histidine kinase (bfiS) in Pseudomonas aeruginosa

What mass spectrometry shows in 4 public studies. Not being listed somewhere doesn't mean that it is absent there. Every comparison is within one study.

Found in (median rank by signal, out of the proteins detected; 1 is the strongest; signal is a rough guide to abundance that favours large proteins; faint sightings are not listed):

• cultured cells (Pseudomonas aeruginosa with Pseudomonas phage WCHPA-P1)  no. 1300 of 3400 (1 study)
• cultured cells  no. 1800 of 3500 (2 studies, 1600 to 2000)

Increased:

• carbenicillin (4 h) vs untreated 4 h control, in Pseudomonas aeruginosa clinical isolate LESB58 grown in cation-adjusted Mueller-Hinton broth: 1.9-fold (n=4)